== gtfA (UDP-N-acetylglucosamine--peptide N-acetylglucosaminyltransferase GtfA subunit), Staphylococcus aureus ==

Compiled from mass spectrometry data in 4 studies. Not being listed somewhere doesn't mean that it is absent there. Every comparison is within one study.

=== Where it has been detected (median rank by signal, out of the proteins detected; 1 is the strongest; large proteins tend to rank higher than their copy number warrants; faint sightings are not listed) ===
- cultured cells; no. 1100 of 1900 (3 studies, 1100 to 1300)

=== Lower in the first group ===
- monensin-resistant mutant 2 vs susceptible parent strain — Staphylococcus aureus USA300 JE2 strains grown in Mueller-Hinton broth — 1.4× (n=2)
- monensin-resistant mutant 4 vs susceptible parent strain — Staphylococcus aureus USA300 JE2 strains grown in Mueller-Hinton broth — 1.5× (n=2)
- 6 µM L15 (5 h) vs DMSO — Staphylococcus aureus USA300 Lac (JE2) cells — 2.4× (n=4)